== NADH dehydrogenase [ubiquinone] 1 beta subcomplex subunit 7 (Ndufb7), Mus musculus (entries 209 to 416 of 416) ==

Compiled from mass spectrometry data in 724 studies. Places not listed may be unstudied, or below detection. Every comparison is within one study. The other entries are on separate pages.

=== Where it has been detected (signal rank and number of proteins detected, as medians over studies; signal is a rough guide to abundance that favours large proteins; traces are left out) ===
  alveolar type 2 cells | no. 2100 of 3700 (1 study)
  forearm bone | no. 2700 of 6400 (1 study)
  Hoxb8-FL cells | no. 1800 of 2600 (1 study)
  naive CD4+ T cells | no. 2200 of 3800 (2 studies, 1600 to 2700)
  cortical neurons (Mus musculus with West Nile virus) | no. 2500 of 4800 (1 study)
  Paneth cells (Mus musculus with Salmonella enterica) | no. 2400 of 4600 (1 study)
  neural stem cells | no. 2300 of 4000 (3 studies, 2100 to 3000)
  embryo | no. 2700 of 5400 (2 studies, 2000 to 3300)
  round spermatids | no. 2900 of 6100 (2 studies, 1500 to 4200)
  bone marrow-derived dendritic cells | no. 2100 of 3200 (1 study)
  bEnd.3 cells | no. 2700 of 5300 (2 studies, 2200 to 3300)
  mini-oocytes | no. 2900 of 6000 (1 study)
  embryonic stem cells | no. 2700 of 5200 (21 studies, middle half 2100 to 2900)
  morula | no. 2500 of 4300 (2 studies, 1300 to 3700)
  Paneth cells | no. 2600 of 4600 (1 study)
  somites | no. 3300 of 7500 (1 study)
  submandibular gland | no. 2400 of 3900 (1 study)
  blood myeloid cells | no. 3000 of 6000 (1 study)
  anterior presomitic mesoderm | no. 3400 of 7500 (1 study)
  femur | no. 3100 of 6200 (1 study)
  inhibitory forebrain neurons | no. 2400 of 3800 (1 study)
  Ba/F3 cells | no. 2900 of 5300 (2 studies, 2800 to 3000)
  activated CD4+ T cells | no. 2700 of 4600 (2 studies, 2700 to 2800)
  cytotoxic T cells | no. 3300 of 6600 (5 studies, 2000 to 4400)
  forepaw | no. 2400 of 3500 (1 study)
  B16 cells | no. 3100 of 5600 (1 study)
  lung neutrophils | no. 2700 of 4200 (1 study)
  lymph node T cells | no. 3500 of 7000 (1 study)
  J774A.1 cells | no. 3200 of 5900 (1 study)
  blastocyst | no. 3000 of 5100 (2 studies, 2100 to 4000)
  cancer-associated fibroblasts | no. 3200 of 5500 (1 study)
  paw skin | no. 3500 of 6900 (2 studies, 3500 to 3600)
  sublingual gland | no. 2600 of 3900 (1 study)
  mIMCD-3 cells | no. 3100 of 5100 (2 studies, 2700 to 3500)
  posterior presomitic mesoderm | no. 3700 of 7400 (1 study)
  IMG microglial cells | no. 3800 of 7700 (2 studies, 3700 to 4000)
  T-cell blasts | no. 2800 of 4100 (1 study)
  kidney medullary cells | no. 2900 of 4200 (1 study)
  cortical astrocytes | no. 3600 of 6500 (1 study)
  immortalized macrophages | no. 3100 of 4900 (1 study)
  late 1-cell embryo | no. 3200 of 5200 (2 studies, 3000 to 3500)
  N9 microglia | no. 3600 of 6300 (1 study)
  MII oocytes | no. 3300 of 5200 (2 studies, 3100 to 3400)
  LLC cells | no. 3400 of 5500 (1 study)
  late 2-cell embryo | no. 3300 of 5200 (2 studies)
  retinal progenitor cells | no. 3200 of 4700 (1 study)
  tenocytes | no. 3700 of 6200 (1 study)
  embryo head | no. 4000 of 7400 (1 study)
  head | no. 3600 of 5800 (1 study)
  ML-1 cells | no. 4000 of 7000 (1 study)
  mammary xenograft tumor (Homo sapiens with Mus musculus) | no. 4400 of 8100 (1 study)
  Hepa 1-6 cells | no. 3800 of 6100 (2 studies, 2900 to 4700)
  NSC-34 cells | no. 3900 of 6300 (1 study)
  gastruloids | no. 3500 of 5000 (1 study)
  E0771 cells | no. 3800 of 6000 (1 study)
  neocortex | no. 3600 of 5100 (1 study)
  lung adenocarcinoma cells | no. 3800 of 5500 (1 study)
  Th2 cells | no. 4600 of 7200 (2 studies, 4600 to 4700)
  B16-F10 cells | no. 5000 of 7400 (1 study)
  spinal cord macrophages | no. 5400 of 8400 (1 study)
  spermatogonia | no. 5000 of 7300 (1 study)

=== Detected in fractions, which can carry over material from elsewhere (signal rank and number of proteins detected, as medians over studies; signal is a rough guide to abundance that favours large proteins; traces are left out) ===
  heart, membranes | no. 78 of 3800 (2 studies, 56 to 100)
  kidney, extracted fraction | no. 68 of 2300 (1 study)
  heart, integral membranes | no. 96 of 1100 (1 study)
  brain, mitochondrial-derived vesicles | no. 63 of 330 (1 study)
  striatum, synaptic mitochondria | no. 130 of 1000 (1 study)
  heart, mitochondria | no. 130 of 890 (15 studies, middle half 92 to 150)
  brown adipose tissue, mitochondria | no. 160 of 1100 (6 studies, 120 to 290)
  skeletal muscle, mitochondria | no. 130 of 800 (2 studies)
  kidney tubular epithelial cells, mitochondria | no. 180 of 1400 (1 study)
  hippocampus, autophagic vesicles | no. 210 of 1800 (1 study)
  retina, membranes | no. 180 of 1100 (1 study)
  kidney, mitochondria | no. 220 of 1600 (1 study)
  brain, mitochondria | no. 270 of 2400 (3 studies, 120 to 300)
  kidney, nuclear extract | no. 480 of 7200 (1 study)
  gastrocnemius muscle, soluble fraction | no. 380 of 4300 (1 study)
  hippocampus, synaptosomes | no. 340 of 3100 (5 studies, 150 to 910)
  striatum, synaptic membranes | no. 340 of 2700 (2 studies, 230 to 440)
  brain and spinal cord, myelin | no. 440 of 4400 (1 study)
  triceps brachii muscle, soluble fraction | no. 190 of 720 (1 study)
  neocortex, polysomes | no. 320 of 2000 (1 study)
  prefrontal cortex, synaptic membranes | no. 420 of 3100 (1 study)
  spinal cord, insoluble fraction | no. 500 of 3800 (1 study)
  hippocampus, synaptic membranes | no. 450 of 2900 (1 study)
  brain, synaptic vesicles | no. 470 of 3100 (1 study)
  striatum, synaptosomes | no. 560 of 4300 (2 studies, 180 to 940)
  cortical neuron soma, soma | no. 680 of 5800 (1 study)
  bone marrow, membranes | no. 830 of 8500 (1 study)
  synaptosomes | no. 500 of 3000 (1 study)
  prostate dorsolateral lobe, extracellular matrix | no. 310 of 1200 (1 study)
  cerebral cortex, synaptic membranes | no. 310 of 1100 (1 study)
  liver, cytoplasm | no. 770 of 6600 (1 study)
  liver, mitochondria | no. 430 of 2100 (4 studies, 340 to 630)
  brain, synaptosomes | no. 410 of 1800 (1 study)
  inferior colliculus, synaptosome-enriched P2 fraction | no. 670 of 4700 (1 study)
  liver, membranes | no. 610 of 3500 (1 study)
  cerebral cortex, synaptoneurosomes | no. 760 of 5500 (2 studies, 500 to 1000)
  brain, extracellular vesicles | no. 380 of 1300 (1 study)
  cerebellum, synaptic membranes | no. 590 of 3000 (1 study)
  brain, myelin | no. 440 of 1600 (1 study)
  kidney, integral membranes | no. 460 of 1700 (1 study)
  cortical neuron neurites, neurites | no. 760 of 4500 (1 study)
  brain microvessels, microvascular fragments | no. 1200 of 9100 (1 study)
  liver, nuclear extract | no. 1100 of 6500 (1 study)
  C2C12 cells, nucleus | no. 1100 of 5800 (1 study)
  GT1-7 cells, light organelle pellet | no. 860 of 3500 (1 study)
  cerebral cortex, synaptosomes | no. 1300 of 8100 (1 study)
  brain, membranes | no. 940 of 3900 (3 studies, 710 to 940)
  brain, synaptoneurosomes | no. 980 of 4300 (1 study)
  GT1-7 cells, mitochondria | no. 900 of 3400 (1 study)
  skeletal muscle, soluble fraction | no. 850 of 3100 (1 study)
  frontal cortex, synaptosomes | no. 890 of 3000 (1 study)
  lung, nuclear extract | no. 1800 of 7400 (1 study)

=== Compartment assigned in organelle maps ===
  mitochondrion | cortical neurons, primary neurons, liver, E14TG2a cells

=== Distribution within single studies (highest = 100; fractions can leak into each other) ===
  heart mitochondria 100, kidney mitochondria 52, liver mitochondria 30, brown adipose tissue mitochondria 15
  right ventricle 100, left ventricle 43, left atrium 36, right atrium 33
  skeletal muscle 100, lung 42, heart 32, liver 31, down to kidney 24
  kidney 100, lung 11, thymus 4, spleen 3
  skeletal muscle 100, muscle-tendon junction 98, tendon 40
  heart 100, skeletal muscle 22, brain 22, stomach 18, down to small intestine 4
  dorsal spinal cord 100, sciatic nerve 42, dorsal root ganglion 33, paw skin 13
  fractions of 4T1 cells: motile vesicles 100, 2800 g pellet 74, blebbisomes 62, large extracellular vesicles 14, down to small extracellular vesicles 1

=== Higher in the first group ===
  brain of C57BL/6J mice | 4 weeks vs 1 week of age | 3.3-fold (n=9)
  brown adipose tissue of mice | 12 weeks high-fat diet vs chow diet, in wild type | 1.4-fold (n=4)
  C2C12 mouse myoblast cells | Zbed6 knockout vs wild type | 2.4-fold
  primary CD4+ T cells from mice transduced with an empty vector | CD3/CD28 activation for 24 h vs non-stimulated, empty vector | 1.7-fold (n=4)
  primary CD4+ T cells from mice transduced with an empty vector | CD3/CD28 activation for 48 h vs non-stimulated, empty vector | 2-fold (n=4)
  cultured mouse cells with wild-type ZNG1 | Beng50 vs untreated, wild-type cells | 1.7-fold (n=4)
  cultured mouse cells with mutant ZNG1 vs cultured mouse cells with wild-type ZNG1 | ZNG1 mutant vs wild type, both with Beng50 | 1.6-fold (n=4)
  mouse embryonic fibroblasts and early iPSC colonies during reprogramming with Yamanaka factors | CYLD-deficient vs wild-type, day 3 of reprogramming | 3.6-fold (n=3)
  mouse embryonic fibroblasts and early iPSC colonies during reprogramming with Yamanaka factors | CYLD-deficient vs wild-type, day 4 of reprogramming | 2.5-fold (n=3)
  immortalized mouse embryonic fibroblasts | Clpp knockout vs control, both with non-targeting siRNA | quantified only in CLPP KO (n=3)
  kidney of C57BL/6J mice | 4 weeks vs 1 week of age | 3.4-fold (n=10)
  liver of female Lal-/- (lysosomal acid lipase-deficient) mice | lanifibranor (30 mg/kg, 21 days) vs vehicle | 1.8-fold (n=4)
  quiescent primary lung fibroblasts from mice, grown to confluence in culture | 450 mOsm/l medium vs 350 mOsm/l control, both at 37 °C | 1.6-fold (n=2)
  cultured primary mouse mast cells | IgE and IL-4 vs untreated | 1.7-fold (n=4)
  cultured primary mouse mast cells | IgE and IL-33 vs untreated | 1.6-fold (n=4)
  cultured primary mouse mast cells | IL-4 and IL-33 vs untreated | 1.6-fold (n=4)
  cultured primary mouse mast cells | IgE, IL-4 and IL-33 vs untreated | 1.6-fold (n=4)
  subcutaneous white adipose tissue of male C57BL/6J mice | cold (5 °C) vs thermoneutral (30 °C), 3 weeks | 4.6-fold (n=5)
  triceps muscle of mice | exercise training vs sedentary | 1.6-fold (n=5)

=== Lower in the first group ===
  B cells purified from lymph nodes of adult C57BL/6 mice | anti-IgM + IL-4 (40 h) vs naive | 1.6-fold (n=3)
  membrane fraction of bone marrow cells from INR leukemic mice co-cultured with bone marrow endothelial cells | Compound 27 Elovl1 inhibitor (7 days) vs vehicle | 5.9-fold (n=3)
  crude mitochondrial fraction from brown adipose tissue of adult mice | cold (6 °C) for 7 days vs thermoneutrality (30 °C) | 1.6-fold (n=3)
  brown adipose tissue of adult mice | germline Ucp1 knockout vs wild type | 2.2-fold (n=8)
  EpCAM+ colonic epithelial cells sorted from distal colon of C57BL/6 mice | wild-type C. rodentium-attached cells (6 dpi) vs uninfected | 1.6-fold (n=3)
  EpCAM+ colonic epithelial cells sorted from distal colon of C57BL/6 mice | CRM12 C. rodentium-attached cells (6 dpi) vs uninfected | 1.4-fold (n=3)
  in vitro activated cytotoxic T lymphocytes from mouse, maintained in IL-2 | Usp30 knockout vs wild type, IL-2 maintained | 2.5-fold (n=4)
  in vitro activated cytotoxic T lymphocytes from mouse, maintained in IL-2 | Usp30 knockout vs wild type, both restimulated with anti-CD3 for 4.5 h | 3.8-fold (n=4)
  in vitro activated cytotoxic T lymphocytes from mouse, maintained in IL-2 | Usp30 knockout vs wild type, both restimulated with anti-CD3 for 4.5 h plus cycloheximide | 6.8-fold (n=4)
  mouse embryonic fibroblasts and early iPSC colonies during reprogramming with Yamanaka factors | day 3 vs day 0 of reprogramming, wild-type | 3.9-fold (n=3)
  mouse embryonic fibroblasts and early iPSC colonies during reprogramming with Yamanaka factors | day 3 vs day 0 of reprogramming, CYLD-deficient | 1.9-fold (n=3)
  mouse embryonic fibroblasts with wild-type eIF2α (S/S) | 200 nM halofuginone (5 h) vs untreated, in eIF2α S/S cells | 1.4-fold (n=2)
  immortalized mouse embryonic fibroblasts | Lonp1 siRNA knockdown vs non-targeting siRNA, both in Clpp knockout cells | quantified only in CLPP KO (n=3)
  epiblast-like cells differentiated for 48 h from mouse J1 embryonic stem cells vs naive mouse J1 embryonic stem cells cultured in 2i/LIF | epiblast-like cells (48 h differentiation) vs naive embryonic stem cells, both wild type | 2.4-fold (n=3)
  mouse embryonic stem cell-derived gastruloids | 72 h vs 0 h | quantified only in 0 h (n=3)
  ultrapure mitochondria isolated from hearts of 11-week-old mice | Ssbp1 knockout vs control | 4.9-fold (n=5)
  ultrapure mitochondria isolated from hearts of 17-week-old mice | Ssbp1 knockout vs control | 6.8-fold (n=5)
  heart tissue of mice | heterozygous Chchd10 mutant knock-in vs wild type | 2.2-fold (n=4)
  Percoll-purified mitochondria from hearts of mice | Polrmt knockout vs control | 4.6-fold (n=9)
  Percoll-purified mitochondria from hearts of mice | Tfam knockout vs control | 11-fold (n=2)
  Percoll-purified mitochondria from hearts of mice | Mterf4 knockout vs control | 22-fold (n=4)
  Percoll-purified mitochondria from hearts of mice | Lrpprc knockout vs control | 2.3-fold (n=3); this study has 2 more such comparisons
  Percoll-purified heart mitochondria of 12-week-old C57BL/6N mice | Slirp knockout vs wild type | 1.7-fold (n=5)
  heart tissue of mice | Barth syndrome model vs wild type, both given solvent | 2.2-fold (n=3)
  heart of mice fed regular chow or nicotinamide riboside chow | Taz knockout vs wild type, both on regular chow | 2.2-fold (n=6)
  left ventricular heart tissue of mice with cardiomyocyte-selective Rhot1/2 deletion or controls | cardiomyocyte Rhot1/2 knockout vs control, at 4 weeks of age | 1.6-fold (n=6)
  immortalized adult-derived mouse microglial (IMG) cells | LPS (24 h) vs untreated, in Kdm5b knockout cells | 1.7-fold (n=3)
  immortalized mouse macrophages with CRISPR MARCKS knockout | LPS (24 h) vs untreated, in MARCKS knockout cells | 1.6-fold (n=3)
  intestinal crypts from 100-day-old Apc+/Min mice | Stard7 intestinal epithelial knockout vs Stard7 floxed control, in Apc+/Min mice | 1.7-fold (n=5)
  kidney of adult mice | unilateral ureteral obstruction vs sham operation | 4.9-fold (n=5)
  liver tissue of adult male C57BL/6N mice on a chow diet | IMT vs vehicle, both on a chow diet | 3.2-fold (n=3)
  liver tissue of adult male C57BL/6N mice on a high-fat diet | IMT vs vehicle, both on a high-fat diet | 3.3-fold (n=3)
  ultrapure mitochondria isolated from liver of adult male C57BL/6N mice on a chow diet | IMT vs vehicle, both on a chow diet | 2.9-fold (n=3)
  ultrapure mitochondria isolated from liver of adult male C57BL/6N mice on a high-fat diet | IMT vs vehicle, both on a high-fat diet | 3-fold (n=3)
  liver of mice | liver-specific Lonp1 knockout vs wild type | 3.4-fold (n=3)
  liver of adult mice fed a high-fat, high-fructose, high-cholesterol (HFFC) diet | arachidonic acid-rich ARASCO oil diet vs standard HFFC diet, in Faah S268D knock-in mice | 1.7-fold (n=7)
  cytoplasmic fraction of livers from 3-month-old C57BL/6 mice | hepatocyte-specific Atg7 knockout vs control | 1.6-fold
  mouse macrophages in culture | Neisseria OMVs (50 µg/mL, 24 h) vs PBS | 1.9-fold (n=3)
  right ventricle of mice | Pkp2 conditional knockout vs control | 1.6-fold (n=5)
  skeletal muscle of C57BL/6N mice | CAG-TFAM overexpression vs control | 3.6-fold (n=4)
  sperm from the cauda epididymis of 8-week-old male mice | Tmem232 knockout vs wild type | 1.6-fold (n=3)
  sorted male germ cells from mouse testis | early diplotene vs late pachytene spermatocytes | 1.6-fold (n=3)
  striatum of 30-week-old male mice | PolgA mtDNA mutator vs wild type, both sedentary | 1.3-fold (n=4)
  striatum of mice | R6/2 vs non-carrier, both with astrocyte-targeted ZFP | 1.5-fold (n=3)
  superior mesenteric artery of 14-week-old mice | smooth muscle-specific LRP1 knockout vs wild type | 2.8-fold (n=4)

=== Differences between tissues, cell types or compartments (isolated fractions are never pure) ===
  extracellular vesicles from mouse 4T1 breast cancer cells | MoVes vs small EVs | 110-fold higher (n=3)
  extracellular vesicles from mouse 4T1 breast cancer cells | MoVes vs large EVs | 6.3-fold higher (n=3)
  Mus musculus | abscess interface vs cortex, 10 days post infection | quantified only in Cortex 10 dpi (n=2)
  Mus musculus brain | MDVs vs parental mitochondria, PINK1 wild-type | 5.5-fold higher (n=3)
  Mus musculus brain | MDVs vs parental mitochondria, PINK1 knockout | 3.7-fold higher (n=3)
  Mus musculus | dorsal spinal cord vs dorsal root ganglia | 3-fold higher (n=6)
  Mus musculus mitochondria | heart vs brown adipose tissue | 6.8-fold higher (n=5)
  Mus musculus | heart vs skeletal muscle | 3.1-fold lower (n=4)
  Mus musculus mitochondria | kidney vs liver | 1.8-fold higher (n=5)
  Mus musculus | kidney vs brain | 1.5-fold higher (n=2)
  Mus musculus nuclear extract | kidney vs liver, ZT4 | 2.4-fold higher (n=3)
  Mus musculus nuclear extract | kidney vs liver, ZT7 | 6.1-fold higher (n=3)
  Mus musculus mitochondria | liver vs heart | 3.3-fold lower (n=5)
  Mus musculus | lung vs kidney | 10-fold lower (n=3)
  Mus musculus membranes | lung vs liver | 4-fold lower (n=3)
  Mus musculus nuclear extract | lung vs liver, ZT7 | 1.9-fold higher (n=3)
  mouse neural stem cells | nucleus vs cytosol | 1.7-fold higher (n=4)
  Mus musculus | outer nuclear layer vs photoreceptor segments, in control mice | 5.1-fold lower (n=6)
  heart tissue of mice | right atrium vs right ventricle | 3.1-fold lower (n=3)
  soleus muscle of mice, dissected into parts | tendon vs central muscle | 2.5-fold lower (n=4)
  soleus muscle of mice, dissected into parts | tendon vs muscle-tendon junction | 2.6-fold lower (n=4)

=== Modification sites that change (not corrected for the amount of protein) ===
  S73 phosphorylation (Q9CR61): ULK1/ULK2 double knockout mouse embryonic fibroblasts | HBSS starvation (1 h) vs fed DMEM, in ULK1-re-expressing cells | 3.3-fold lower (n=5)